Bacteroides thetaiotaomicron BT_3861, Concanavalin A-like lectin/glucanase

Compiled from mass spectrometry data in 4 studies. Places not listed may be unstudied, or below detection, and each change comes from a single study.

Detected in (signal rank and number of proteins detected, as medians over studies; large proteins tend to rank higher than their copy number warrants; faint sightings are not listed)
cultured cells  no. 1000 of 2200 (1 study)
cultured cells (Bacteroides thetaiotaomicron with Agathobacter rectalis)  no. 1400 of 2000 (1 study)

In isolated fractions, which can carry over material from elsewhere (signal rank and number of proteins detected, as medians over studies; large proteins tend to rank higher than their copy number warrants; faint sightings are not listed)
cultured cells, outer membrane vesicles  no. 100 of 760 (1 study)

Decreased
egg-white protein vs yeast protein as sole carbon source, in Bacteroides thetaiotaomicron VPI-5482 cultures in minimal medium: 26x (n=4)
glucose-6-phosphate dehydrogenase (BT1221) deletion vs wild type, in outer membrane vesicles from cultures of Bacteroides thetaiotaomicron VPI-5482: 3.7x (n=5)
rokA (glucokinase) deletion vs wild type, in whole cells of Bacteroides thetaiotaomicron VPI-5482: 1.6x (n=5)